Ppic (Peptidyl-prolyl cis-trans isomerase C) in Mus musculus [P30412] (entries 1 to 158 of 317)

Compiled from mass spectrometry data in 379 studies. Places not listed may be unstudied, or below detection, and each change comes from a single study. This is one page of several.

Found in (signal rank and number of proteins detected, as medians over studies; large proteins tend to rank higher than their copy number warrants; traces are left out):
* calvarial osteoblasts [rank 210 of 4800 (1 study)]
* periodontal ligament [rank 84 of 500 (1 study)]
* amniotic fluid [rank 97 of 530 (1 study)]
* forepaw [rank 320 of 3500 (1 study)]
* back skin [rank 410 of 3600 (1 study)]
* C2C12 myotubes [rank 430 of 3700 (4 studies, 150 to 1200)]
* 3T3-L1 adipocytes [rank 410 of 3000 (1 study)]
* pericytes [rank 540 of 5000 (1 study)]
* skin [rank 410 of 2600 (4 studies, 170 to 1200)]
* cardiac outflow tract [rank 650 of 6200 (1 study)]
* urine [rank 310 of 1300 (2 studies, 78 to 540)]
* NCU10K cells [rank 530 of 3600 (1 study)]
* blood serum [rank 280 of 950 (2 studies)]
* gonadal white adipocytes [rank 820 of 7600 (1 study)]
* embryonic fibroblasts [rank 750 of 6400 (23 studies, middle half 530 to 1300)]
* cochlea [rank 370 of 1500 (1 study)]
* superior mesenteric artery [rank 480 of 2400 (1 study)]
* humerus [rank 160 of 240 (1 study)]
* blood plasma [rank 290 of 800 (12 studies, middle half 260 to 350)]
* skin fibroblasts [rank 760 of 5400 (1 study)]
* ascites [rank 410 of 1500 (2 studies, 340 to 480)]
* granulosa cells [rank 610 of 3200 (1 study)]
* bEnd.3 cells [rank 780 of 5300 (2 studies, 760 to 800)]
* primary myoblasts [rank 810 of 5000 (2 studies, 480 to 1100)]
* cortical astrocytes [rank 710 of 3900 (2 studies, 20 to 1400)]
* alveolar type 2 cells [rank 760 of 3700 (1 study)]
* paw skin [rank 1000 of 6900 (2 studies, 550 to 1500)]
* pancreatic epithelial cells [rank 970 of 5400 (1 study)]
* lymph node fibroblastic reticular cells [rank 700 of 2800 (1 study)]
* pancreatic ductal adenocarcinoma xenograft (Homo sapiens with Mus musculus) [rank 720 of 2800 (1 study)]
* podocytes [rank 1200 of 7400 (1 study)]
* orthotopic ovarian tumor [rank 440 of 930 (1 study)]
* lung fibroblasts [rank 1200 of 7100 (1 study)]
* renal proximal tubule cells [rank 660 of 2000 (1 study)]
* tibialis anterior muscle [rank 800 of 3000 (1 study)]
* pancreatic cancer organoids [rank 1100 of 5100 (1 study)]
* bronchoalveolar lavage fluid [rank 670 of 1900 (2 studies, 360 to 980)]
* thoracic aorta [rank 1500 of 7900 (1 study)]
* Pfa1 embryonic fibroblasts [rank 740 of 1900 (1 study)]
* colon [rank 1500 of 7500 (5 studies, 840 to 3800)]
* lung [rank 1300 of 5000 (21 studies, middle half 1100 to 1800)]
* visceral adipose tissue [rank 1500 of 6300 (2 studies, 1400 to 1500)]
* spinal cord neural stem cells [rank 1400 of 5400 (1 study)]
* neural progenitor cells [rank 1500 of 6300 (1 study)]
* back skin dermis [rank 810 of 1900 (1 study)]
* epididymal white adipose tissue [rank 1400 of 5500 (4 studies, 970 to 1600)]
* ovary [rank 1600 of 6900 (2 studies, 1100 to 2100)]
* kidney [rank 1300 of 5100 (25 studies, middle half 1100 to 1700)]
* pancreas [rank 1600 of 7000 (3 studies, 670 to 2400)]
* gonadal white adipose tissue [rank 620 of 1000 (1 study)]
* lung adenocarcinoma cells [rank 1400 of 5500 (1 study)]
* pulmonary artery smooth muscle cells [rank 920 of 2200 (1 study)]
* intestine [rank 1700 of 7600 (3 studies, 1300 to 4100)]
* GT1-7 cells [rank 1200 of 3700 (1 study)]
* pluripotent stem cells [rank 1700 of 7000 (1 study)]
* quadriceps muscle [rank 1300 of 4200 (2 studies, 1200 to 1400)]
* E0771 cells [rank 1600 of 6000 (1 study)]
* blood myeloid cells [rank 1600 of 6000 (1 study)]
* CT26 cells [rank 940 of 2100 (1 study)]
* NIH-3T3 cells [rank 1400 of 4600 (8 studies, middle half 950 to 1800)]
* C2C12 cells [rank 1600 of 6100 (2 studies, 830 to 2400)]
* cortical cultures (Mus musculus with Human alphaherpesvirus 1) [rank 1300 of 4100 (1 study)]
* sciatic nerve [rank 1600 of 5500 (6 studies, 1100 to 2900)]
* Hoxb8-derived macrophages [rank 1400 of 4300 (1 study)]
* cortical cultures [rank 1400 of 4200 (1 study)]
* muscle [rank 1300 of 3500 (1 study)]
* mini-oocytes [rank 1700 of 6000 (1 study)]
* neural stem cells [rank 1800 of 6500 (2 studies, 1100 to 2400)]
* stomach [rank 1900 of 7700 (3 studies, 610 to 2100)]
* KP-1 cells [rank 1300 of 3600 (1 study)]
* cerebrospinal fluid [rank 970 of 1900 (4 studies, 620 to 1200)]
* tail tendon [rank 1100 of 2300 (1 study)]
* liver endothelial cells [rank 1400 of 4100 (1 study)]
* fetal liver HSPCs [rank 1400 of 3800 (1 study)]
* rectus femoris muscle [rank 1200 of 2700 (1 study)]
* skeletal muscle [rank 1400 of 3700 (12 studies, middle half 1200 to 1800)]
* fibroblasts [rank 1900 of 6400 (2 studies, 970 to 2700)]
* right atrium [rank 1800 of 5500 (2 studies, 1700 to 1800)]
* muscle satellite cells [rank 1200 of 2700 (1 study)]
* muscle stem cells [rank 1800 of 5900 (2 studies, 1700 to 1900)]
* gastrocnemius muscle [rank 1500 of 4100 (3 studies, 1400 to 1800)]
* subcutaneous white adipose tissue [rank 1900 of 6100 (3 studies, 1200 to 2100)]
* left atrium [rank 1800 of 5300 (2 studies)]
* calvaria [rank 1700 of 4600 (1 study)]
* cortical thymic epithelial cells [rank 1300 of 2900 (1 study)]
* aortic root [rank 1200 of 2400 (1 study)]
* ear dermis [rank 1100 of 2000 (1 study)]
* gonadal adipose tissue [rank 2000 of 6400 (1 study)]
* CD8+ T cells [rank 2100 of 7100 (5 studies, 1400 to 3300)]
* adipose tissue [rank 2000 of 6500 (1 study)]
* nucleus pulposus [rank 1600 of 4300 (1 study)]
* tendon [rank 1400 of 3000 (2 studies, 1100 to 1600)]
* MEF cells [rank 1800 of 5100 (1 study)]
* somites [rank 2200 of 7500 (1 study)]
* testis [rank 2200 of 7200 (3 studies, 1200 to 5000)]
* aorta [rank 1700 of 4400 (3 studies, 1300 to 2200)]
* heart left ventricle [rank 1600 of 3500 (2 studies, 1200 to 1900)]
* neuroblastoma tumor [rank 2400 of 8200 (2 studies, 2000 to 2800)]
* aortic arch [rank 1200 of 1900 (2 studies, 910 to 1500)]
* jejunum [rank 2400 of 7600 (2 studies, 2200 to 2600)]
* diaphragm [rank 2200 of 6100 (1 study)]
* subcutaneous adipose tissue [rank 2200 of 6200 (2 studies, 1900 to 2500)]
* BV-2 cells [rank 2200 of 6100 (4 studies, 1100 to 3000)]
* right ventricle [rank 2000 of 4900 (3 studies, 1900 to 2900)]
* blood progenitor cells [rank 2600 of 8300 (1 study)]
* Pfa1 cells [rank 1800 of 4100 (1 study)]
* CLU177 cells [rank 1900 of 4100 (1 study)]
* liver-recruited macrophages [rank 2000 of 4600 (1 study)]
* soleus muscle [rank 2000 of 4500 (4 studies, 1300 to 2100)]
* anterior presomitic mesoderm [rank 2600 of 7500 (1 study)]
* spermatogonia [rank 2400 of 5900 (2 studies, 2000 to 2700)]
* glomerulus [rank 2200 of 5100 (4 studies, 1800 to 2400)]
* neocortex [rank 2200 of 5100 (1 study)]
* embryo head [rank 2700 of 7400 (1 study)]
* small intestine [rank 2600 of 6900 (1 study)]
* liver sinusoidal endothelial cells [rank 2500 of 6500 (1 study)]
* tenocytes [rank 2500 of 6200 (1 study)]
* spleen [rank 2800 of 7500 (9 studies, middle half 1600 to 3300)]
* full-grown oocytes [rank 2100 of 4200 (1 study)]
* glomeruli [rank 3200 of 9700 (1 study)]
* B16-F10 cells [rank 2800 of 7400 (1 study)]
* RAW264.7 cells [rank 2200 of 4500 (2 studies, 1300 to 3100)]
* cardiomyocytes [rank 2500 of 5800 (2 studies, 1800 to 3300)]
* brown adipose tissue [rank 2400 of 5300 (7 studies, 1300 to 3900)]
* bone marrow [rank 2900 of 7600 (2 studies, 2900 to 3000)]
* embryonic stem cells [rank 2500 of 5300 (20 studies, middle half 2200 to 3000)]
* femur [rank 2100 of 3700 (2 studies, 290 to 4000)]
* embryo [rank 2700 of 5700 (1 study)]
* posterior presomitic mesoderm [rank 3100 of 7400 (1 study)]
* glomerular endothelial cells [rank 2300 of 4000 (1 study)]
* left ventricle [rank 2500 of 4900 (4 studies, 1900 to 3400)]
* hippocampal neurons [rank 3200 of 7300 (2 studies, 2600 to 3700)]
* KPK cells [rank 2200 of 3700 (1 study)]
* mammary xenograft tumor (Homo sapiens with Mus musculus) [rank 3300 of 8100 (1 study)]
* kidney tubules [rank 2900 of 6100 (2 studies, 2400 to 3400)]
* large intestine [rank 3200 of 7300 (1 study)]
* muscle-tendon junction [rank 2200 of 3400 (1 study)]
* liver [rank 3000 of 6200 (16 studies, middle half 1900 to 4000)]
* head [rank 2900 of 5800 (1 study)]
* kidney glomerulus [rank 3600 of 8800 (1 study)]
* brain endothelial cells [rank 3100 of 6400 (2 studies, 2700 to 3500)]
* immortalized bone marrow-derived macrophages [rank 3100 of 6300 (1 study)]
* lung tumor [rank 2800 of 5000 (2 studies, 2500 to 3100)]
* heart [rank 2700 of 4700 (18 studies, middle half 1500 to 3200)]
* forearm bone [rank 3200 of 6400 (1 study)]
* pancreatic islets [rank 3500 of 7000 (2 studies, 3300 to 3700)]
* cultured microglia [rank 3500 of 7000 (1 study)]
* circle of Willis [rank 2700 of 4000 (1 study)]
* embryonic cerebral cortex [rank 3400 of 6200 (2 studies, 2900 to 3900)]
* AML12 cells [rank 3300 of 5600 (2 studies, 1900 to 4600)]
* pelvis [rank 3400 of 6100 (1 study)]
* spinal cord stem cell cultures [rank 3100 of 4900 (1 study)]
* LLC cells [rank 3400 of 5500 (1 study)]
* cytotoxic T cells [rank 3800 of 6800 (2 studies, 3700 to 4000)]
* ML-1 cells [rank 3900 of 7000 (1 study)]
* B16 cells [rank 3500 of 5600 (1 study)]
* IMG microglial cells [rank 4100 of 7700 (2 studies)]
* brain [rank 3600 of 6000 (4 studies, 430 to 5800)]